## Retina of Gpatch11 exon 4 deletion mice compared with wild-type mice

The retinal proteome of mice homozygous for a Gpatch11 splice-site variant was compared with that of wild-type mice. The variant removes exon 4 in frame, deleting part of the G-patch domain, and a variant of this kind causes Leber congenital amaurosis in patients. G-patch proteins typically bind and stimulate DEAH-box RNA helicases involved in RNA processing.

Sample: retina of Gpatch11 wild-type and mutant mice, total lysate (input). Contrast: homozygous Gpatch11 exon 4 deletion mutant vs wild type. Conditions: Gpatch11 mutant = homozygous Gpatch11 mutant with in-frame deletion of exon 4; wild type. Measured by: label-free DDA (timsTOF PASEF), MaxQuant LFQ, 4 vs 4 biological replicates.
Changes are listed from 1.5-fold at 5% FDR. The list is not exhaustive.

Of 4668 proteins compared, 17 were higher and 13 lower in “Gpatch11 mutant” than in “wild type”.

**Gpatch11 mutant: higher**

| symbol | protein | fold change | same direction in |
| --- | --- | --- | --- |
| Fgf2 | Fibroblast growth factor 2 | 11x | 4/4 |
| Stat3 | Signal transducer and activator of transcription 3 | 3.7x | 4/4 |
| Gfap | Glial fibrillary acidic protein | 3.4x | 4/4 |
| Sparc | SPARC | 2.7x | 4/4 |
| Acox1 | Peroxisomal acyl-coenzyme A oxidase 1 | 2.5x | 4/4 |
| Dnttip2 | Deoxynucleotidyltransferase terminal-interacting protein 2 | 2.3x | 4/4 |
| Prpf39 | Pre-mRNA-processing factor 39 | 2.2x | 4/4 |
| Aars2 | Alanine--tRNA ligase, mitochondrial | 2.1x | 4/4 |
| Clu | Clusterin | 2x | 4/4 |
| Arl6 | ADP-ribosylation factor-like protein 6 | 1.8x | 4/4 |
| Gpatch11 | G patch domain-containing protein 11 | 1.8x | 4/4 |
| Tmed3 | Transmembrane emp24 domain-containing protein 3 | 1.8x | 4/4 |
| Tagln2 | Transgelin-2 | 1.7x | 4/4 |
| Tmod3 | Tropomodulin-3 | 1.7x | 4/4 |
| Aldh1l1 | Cytosolic 10-formyltetrahydrofolate dehydrogenase | 1.6x | 4/4 |
| Dcaf1 | DDB1- and CUL4-associated factor 1 | 1.6x | 4/4 |
| Ubl4a | Ubiquitin-like protein 4A | 1.6x | 4/4 |

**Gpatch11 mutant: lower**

| gene name | protein | fold change | same direction in |
| --- | --- | --- | --- |
| Arr3 | Arrestin-C | 15x | 4/4 |
| Samd11 | Sterile alpha motif domain-containing protein 11 | 2.3x | 4/4 |
| Svop | Synaptic vesicle 2-related protein | 2.3x | 3/3 |
| Faim | Fas apoptotic inhibitory molecule 1 | 2.3x | 4/4 |
| Zswim8 | Zinc finger SWIM domain-containing protein 8 | 2.2x | 4/4 |
| Akap8 | A-kinase anchor protein 8 | 2.1x | 4/4 |
| Lbhd1 | LBH domain containing 1 | 2x | 4/4 |
| Tulp1 | Tubby-related protein 1 | 1.9x | 4/4 |
| Pex5l | PEX5-related protein | 1.6x | 4/4 |
| Oard1 | ADP-ribose glycohydrolase OARD1 | 1.6x | 4/4 |
| Mpp4 | MAGUK p55 subfamily member 4 | 1.6x | 4/4 |
| Ybx3 | Y-box-binding protein 3 | 1.5x | 4/4 |
| Tecpr1 | Tectonin beta-propeller repeat-containing protein 1 | 1.5x | 4/4 |

The rises in Gfap, Stat3, Fgf2, clusterin and SPARC point to reactive Müller glia and a retinal stress response. Cone arrestin (Arr3) falls sharply, and the photoreceptor proteins Tulp1 and Mpp4 also decline, suggesting loss of photoreceptors, especially cones. Because whole retinas were measured, many of these differences may reflect changes in cell composition rather than regulation within cells; the mutant Gpatch11 protein itself is still detected.